Title: fhuC (Iron(3+)-hydroxamate import ATP-binding protein FhuC) in Bacillus subtilis [P49938]

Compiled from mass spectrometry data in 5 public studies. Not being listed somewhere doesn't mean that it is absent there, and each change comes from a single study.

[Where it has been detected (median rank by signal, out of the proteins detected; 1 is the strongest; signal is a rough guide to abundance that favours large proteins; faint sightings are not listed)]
cultured cells [no. 880 of 1700 (3 studies, 780 to 1000)]
pellicle biofilm [no. 1300 of 2500 (1 study)]

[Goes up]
ymcA deletion vs wild type, before heat shock, in Bacillus subtilis cultures grown in LB medium at 37 °C: 5.1× (n=3)
ymcA deletion vs wild type, late exponential phase, in Bacillus subtilis 168 cells grown in LB: 1.7× (n=4)
20 h vs 8 h of biofilm growth, in pellicle biofilm of Bacillus subtilis NCIB 3610: 4.4× (n=3)
32 h vs 8 h of biofilm growth, in pellicle biofilm of Bacillus subtilis NCIB 3610: 3.2× (n=3)